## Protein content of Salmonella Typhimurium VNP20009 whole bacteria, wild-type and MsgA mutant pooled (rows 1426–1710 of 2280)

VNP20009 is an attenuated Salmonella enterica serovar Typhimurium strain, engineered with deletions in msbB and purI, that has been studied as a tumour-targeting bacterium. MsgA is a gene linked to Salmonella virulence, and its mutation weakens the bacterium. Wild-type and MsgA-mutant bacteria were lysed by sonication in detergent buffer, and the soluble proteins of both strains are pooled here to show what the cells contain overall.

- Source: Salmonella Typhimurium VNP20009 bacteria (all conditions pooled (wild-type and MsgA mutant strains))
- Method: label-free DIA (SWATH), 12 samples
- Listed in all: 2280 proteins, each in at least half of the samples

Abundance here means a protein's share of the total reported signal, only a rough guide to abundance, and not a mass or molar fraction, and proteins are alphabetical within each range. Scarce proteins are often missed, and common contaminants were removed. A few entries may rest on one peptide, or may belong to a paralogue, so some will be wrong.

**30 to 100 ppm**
- aceA (Isocitrate lyase)
- alr (Alanine racemase, biosynthetic)
- amiC (N-acetylmuramoyl-L-alanine amidase AmiC)
- apbE (FAD:protein FMN transferase)
- argR (Arginine repressor)
- aroH (Phospho-2-dehydro-3-deoxyheptonate aldolase, Trp-sensitive)
- asnA (Aspartate--ammonia ligase)
- bcsZ (Endoglucanase)
- blc (Outer membrane lipoprotein Blc)
- btuB (Vitamin B12 transporter BtuB)
- cadC (Transcriptional activator of cad operon)
- caiD (Carnitinyl-CoA dehydratase)
- cbiA (Cobyrinate a,c-diamide synthase)
- cbiG (Cobalt-precorrin-5A hydrolase)
- cbiO (Cobalt import ATP-binding protein CbiO)
- cbiT (Cobalt-precorrin-6B C(15)-methyltransferase (decarboxylating))
- ccmE1 (Cytochrome c-type biogenesis protein CcmE)
- celF (6-phospho-beta-glucosidase)
- coaD (Phosphopantetheine adenylyltransferase)
- csdA (cysteine desulfurase)
- cstA (Carbon starvation protein)
- cueO (Multicopper oxidase CueO)
- cydB (Cytochrome d terminal oxidase polypeptide subunit II)
- dapF (Diaminopimelate epimerase)
- dbpA (ATP-dependent RNA helicase DbpA)
- dcuR (Transcriptional regulatory protein)
- dgoR (Galactonate operon transcriptional repressor)
- dgt (Deoxyguanosinetriphosphate triphosphohydrolase)
- dnaB (Replicative DNA helicase DnaB)
- dnaC (Replicative helicase loader DnaC)
- dnaE (DNA polymerase III subunit alpha)
- dsbB (Disulfide bond formation protein B)
- dtnK (D-threonate kinase)
- dxr (1-deoxy-D-xylulose 5-phosphate reductoisomerase)
- emtA (Endo-type membrane-bound lytic murein transglycosylase A)
- entF (Enterobactin synthetase, component F (Nonribosomal peptide synthetase))
- erfK (Probable L,D-transpeptidase ErfK/SrfK)
- eutE (Acetaldehyde dehydrogenase (acetylating) EutE)
- exbD (Biopolymer transport protein ExbD)
- fabR (HTH-type transcriptional repressor FabR)
- fadA (3-ketoacyl-CoA thiolase)
- fadD (Long-chain-fatty-acid--CoA ligase)
- fadE (Acyl-coenzyme A dehydrogenase)
- fdoG (Formate dehydrogenase)
- feoA (Fe(2+) transport protein A)
- fhuC (Hydroxymate-dependent iron transport)
- fic (Probable protein adenylyltransferase Fic)
- flgK (Flagellar hook-associated protein 1)
- fpr (Flavodoxin/ferredoxin--NADP reductase)
- ftsI (Peptidoglycan D,D-transpeptidase FtsI)
- ftsN (Cell division protein FtsN)
- ftsQ (Cell division protein FtsQ)
- fucI (L-fucose isomerase)
- fumD (Fumarase D)
- fxsA (Suppresses F exclusion of bacteriophage T7)
- gabD (NADP-dependent succinate-semialdehyde dehydrogenase I)
- galP (MFS family galactose:proton symporter)
- garL (5-keto-4-deoxy-D-glucarate aldolase)
- gcvR (Glycine cleavage system transcriptional repressor)
- gltJ (Glutamate/aspartate import permease protein GltJ)
- gltL (Glutamate/aspartate transporter)
- gluQ (Glutamyl-Q tRNA(Asp) synthetase)
- gppA (Guanosine-5'-triphosphate,3'-diphosphate pyrophosphatase)
- gsp (Bifunctional glutathionylspermidine synthetase/amidase)
- gudD (Glucarate dehydratase)
- helD (DNA 3'-5' helicase)
- hemA (Glutamyl-tRNA reductase)
- hemD (Uroporphyrinogen-III synthase)
- hflD (High frequency lysogenization protein HflD homolog)
- hisB (Histidine biosynthesis bifunctional protein HisB)
- hisH (Imidazole glycerol phosphate synthase subunit HisH)
- hisI (Histidine biosynthesis bifunctional protein HisIE)
- hmp (Flavohemoprotein)
- holB (DNA polymerase III subunit delta')
- holD (DNA polymerase III subunit psi)
- hrpB (ATP-dependent helicase)
- hsdR (Endonuclease R)
- hsdS (Type I restriction enzyme StySJI specificity subunit)
- htrB (Lipid A biosynthesis acyltransferase)
- hybE (Hydrogenase)
- hycA (Transcriptional repressor of hyc and hyp operons)
- hycG (Hydrogenase activity)
- icc (3',5'-cyclic adenosine monophosphate phosphodiesterase CpdA)
- iclR (Acetate operon repressor)
- ilvB (Acetolactate synthase)
- ilvI (Acetolactate synthase isozyme 3 large subunit)
- invH (SPI-1 type 3 secretion system pilotin)
- ispD (2-C-methyl-D-erythritol 4-phosphate cytidylyltransferase)
- kup (Low affinity potassium transport system protein Kup)
- lasT (tRNA (cytidine/uridine-2'-O-)-methyltransferase TrmJ)
- ldcC (Inducible lysine decarboxylase)
- leuD1 (3-isopropylmalate dehydratase small subunit 1)
- lnt (Apolipoprotein N-acyltransferase)
- lonH (endopeptidase La)
- lplA (Lipoate-protein ligase A)
- lpxC (UDP-3-O-acyl-N-acetylglucosamine deacetylase)
- lsrB (Autoinducer 2-binding protein LsrB)
- lsrR (Transcriptional regulator LsrR)
- manY (Mannose-specific enzyme IIC)
- menD (2-succinyl-5-enolpyruvyl-6-hydroxy-3-cyclohexene-1-carboxylate synthase)
- menI (1,4-dihydroxy-2-naphthoyl-CoA hydrolase)
- metB (Cystathionine gamma-synthase)
- metI (D-methionine transport system permease protein MetI)
- miaA (tRNA dimethylallyltransferase)
- mlc (Transcriptional repressor of ptsG and ptsHI)
- mltC (Membrane-bound lytic murein transglycosylase C)
- moaA (GTP 3',8-cyclase)
- mrr (Restriction of methylated adenine)
- mug (G/U mismatch-specific DNA glycosylase)
- murB (UDP-N-acetylenolpyruvoylglucosamine reductase)
- murQ (N-acetylmuramic acid 6-phosphate etherase)
- mutH (DNA mismatch repair protein MutH)
- nanR (HTH-type transcriptional repressor NanR)
- napA (Periplasmic nitrate reductase)
- narP (Response regulator in two-component regulatory system with NarQ (Or NarX))
- narX (Sensor protein)
- narY (nitrate reductase (quinone))
- nfi (Endonuclease V)
- nth (Endonuclease III)
- nudK (GDP-mannose pyrophosphatase)
- nuoM (NADH-quinone oxidoreductase subunit M)
- ompC (Outer membrane porin C)
- orf319 (Inner membrane protein)
- pabA (Aminodeoxychorismate synthase component 2)
- pabB (Aminodeoxychorismate synthase component 1)
- pcm (Protein-L-isoaspartate O-methyltransferase)
- pdgL (D-alanyl-D-alanine dipeptidase)
- pduP (Propanal dehydrogenase (CoA-propanoylating))
- pduT (Bacterial microcompartment shell protein PduT)
- pdxK (Pyridoxine/pyridoxal/pyridoxamine kinase)
- pefI (Plasmid-encoded fimbriae regulatory)
- phnB (Cytoplasmic protein)
- pncB (Nicotinate phosphoribosyltransferase)
- potE (Putrescine transporter PotE)
- ppx (Exopolyphosphatase)
- proP (Proline/betaine transporter)
- proW (Glycine betaine/proline betaine transport system permease protein ProW)
- pspB (Phage shock protein)
- pstB (Phosphate import ATP-binding protein PstB)
- ptsP (Phosphoenolpyruvate-dependent phosphotransferase system)
- pyrI (Aspartate carbamoyltransferase regulatory chain)
- radA (DNA repair protein RadA)
- rbsA (Ribose import ATP-binding protein RbsA)
- rbsD (D-ribose pyranase)
- rbsR (Ribose operon repressor)
- rdoA (Serine/threonine protein kinase RdoA)
- recG (ATP-dependent DNA helicase RecG)
- recJ (Single-stranded-DNA-specific exonuclease RecJ)
- recR (Recombination protein RecR)
- res (Type III restriction-modification enzyme StyLTI Res subunit)
- rfaH (Transcription antitermination protein RfaH)
- rfaQ (Lipopolysaccharide heptosyltransferase 3)
- rfbP (Undecaprenyl-phosphate galactose phosphotransferase)
- rfbV (Abequosyltransferase RfbV)
- rimI ([Ribosomal protein bS18]-alanine N-acetyltransferase)
- rimJ ([Ribosomal protein uS5]-alanine N-acetyltransferase)
- rimL (Acetyl transferase)
- rlmD (23S rRNA (uracil(1939)-C(5))-methyltransferase RlmD)
- rlmM (Ribosomal RNA large subunit methyltransferase M)
- rmf (Ribosome modulation factor)
- rpoH (RNA polymerase sigma factor RpoH)
- rsmB (Ribosomal RNA small subunit methyltransferase B)
- rsxB (Ion-translocating oxidoreductase complex subunit B)
- rsxC (Ion-translocating oxidoreductase complex subunit C)
- ruvB (Holliday junction branch migration complex subunit RuvB)
- sapA (Peptide transport periplasmic protein SapA)
- sctB1 (SPI-1 type 3 secretion system translocon protein SctB)
- sctE1 (SPI-1 type 3 secretion system translocon protein SctE)
- selU (tRNA 2-selenouridine synthase)
- sipA (Cell invasion protein SipA)
- slmA (Nucleoid occlusion factor SlmA)
- slsA (Inner membrane protein)
- slt (Soluble lytic murein transglycosylase)
- spaO (Surface presentation of antigens protein SpaO)
- srfC (SsrAB activated protein)
- srlE (PTS family, glucitol/sorbitol-specific IIB component)
- srlR (Transcriptional repressor for glucitol operon)
- STM0164 (LysR family transcriptional regulator)
- STM0649 (Hydrolase N-terminus)
- STM0950 (Homolog of slsA in STM)
- STM1236 (Periplasmic protein)
- STM1251 (Molecular chaperone (Small heat shock protein))
- STM1624 (2-oxoadipate dioxygenase/decarboxylase)
- STM1665 (Cytoplasmic protein)
- STM1676 (Aldo/keto reductase family)
- STM2405 (Thiamine pyrophosphate enzymes)
- STM2406 (Oxidoreductase)
- STM2904 (ABC-type transport system)
- STM2914 (Nucleoside-diphosphate-sugar epimerase)
- STM3038 (Metalloendopeptidase)
- STM3155 (Cytoplasmic protein)
- STM3262 (Transcriptional regulator of sugar metabolism)
- STM3334 (Cytosine deaminase)
- STM3533 (Bacterial transcriptional regulator)
- STM3681 (Transcriptional regulator)
- STM3775 (Glycosyl hydrolase family)
- STM3783 (Periplasmic protein)
- STM4261 (Inner membrane protein)
- STM4351 (Arginine-binding periplasmic protein)
- STM4441 (Cytoplasmic protein)
- STM4442 (Cytoplasmic protein)
- STM4491 (ATP-dependent Lon protease)
- STM4497 (Cytoplasmic protein)
- STM4498 (Inner membrane protein)
- STM4537 (PTS permease)
- sufC (Transport protein)
- sufS (Cysteine desulfurase)
- surE (5'/3'-nucleotidase SurE)
- tesA (Thioesterase 1/protease 1/lysophospholipase L1)
- thiB (Thiamine-binding periplasmic protein)
- thiL (Thiamine-monophosphate kinase)
- tolQ (Tol-Pal system protein TolQ)
- trkA (Trk system potassium uptake protein TrkA)
- trmA (tRNA/tmRNA (uracil-C(5))-methyltransferase)
- trpB (Tryptophan synthase beta chain)
- tus (DNA replication terminus site-binding protein)
- tusB (Protein TusB)
- ubiJ (Ubiquinone biosynthesis accessory factor UbiJ)
- uspC (Universal stress protein C)
- waaB (Lipopolysaccharide 1,6-galactosyltransferase)
- waaI (Lipopolysaccharide 1,3-galactosyltransferase)
- waaP (Lipopolysaccharide core heptose(I) kinase WaaP)
- xseB (Exodeoxyribonuclease 7 small subunit)
- yaaH (Regulatory protein)
- yadG (ABC-type multidrug transport system, ATPase component)
- yaiA (Cytoplasmic protein)
- yajF (Sugar kinase/putative transcriptional regulator (NagC/XylR family))
- yajI (Outer membrane lipoprotein)
- ybaW (Esterase)
- ybeF (LysR family transcriptional regulator)
- ybeY (Endoribonuclease YbeY)
- ybgK (Carboxylase)
- ybhK (Putative gluconeogenesis factor)
- ycaJ (Replication-associated recombination protein A)
- yccF (Inner membrane protein YccF)
- yccX (Acylphosphatase)
- ycfQ (Transcriptional repressor (TetR/AcrR family))
- ycgM (Fumarylacetoacetate (FAA) hydrolase family protein)
- yciH (Uncharacterized protein YciH)
- yciS (Lipopolysaccharide assembly protein A)
- yciU (Putative double-stranded DNA mimic protein YciU)
- ydaL (Smr domain protein)
- ydcI (LysR family transcriptional regulator)
- yebE (Inner membrane protein)
- yebF (Protein YebF)
- yeiE (LysR family transcriptional regulator)
- yeiR (Cobalamin synthesis protein)
- yfhA (Transcriptional regulator of two-component regulator protein)
- yfjF (UPF0125 protein YfjF)
- ygbL (3-oxo-tetronate 4-phosphate decarboxylase)
- yggG (Zn-dependent proteases with possible chaperone function)
- yggL (Cytoplasmic protein)
- yhaJ (LysR family transcriptional regulator)
- yhaM (UPF0597 protein YhaM)
- yhbP (UPF0306 protein YhbP)
- yheV (Cytoplasmic protein)
- yhhA (Outer membrane protein)
- yhhY (Transferase)
- yhiI (Membrane protein)
- yicH (Inner membrane protein)
- yidH (Inner membrane protein)
- yieH (Phosphatase/phosphohexomutase)
- yigA (Uncharacterized protein YigA)
- yigB (Hydrolase of the HAD superfamily)
- yjaG (Uncharacterized protein YjaG)
- yjbQ (UPF0047 protein YjbQ)
- yjfO (Lipoprotein)
- yjfP (Hydrolase of the alpha/beta superfamily)
- yjgP (Lipopolysaccharide export system permease protein LptF)
- yjjX (Inosine/xanthosine triphosphatase)
- ylaC (Inner membrane protein)
- ylbA (Glyoxylate utilization)
- ymfB (Phosphatase NudJ)
- yncC (GntR family regulatory protein)
- ynfB (UPF0482 protein YnfB)
- yoaB (RutC family protein YoaB)
- yohF (Oxidoreductase UcpA)
- yojN (Phosphotransferase RcsD)
- ypeA (Acetyltransferase YpeA)
- yqgE (UPF0301 protein YqgE)
- yqgF (Putative pre-16S rRNA nuclease)
- yqiE (ADP-ribose pyrophosphatase)
- yrbK (Lipopolysaccharide export system protein LptC)
- ytfJ (Transcriptional regulator)
- ytfN (Periplasmic protein)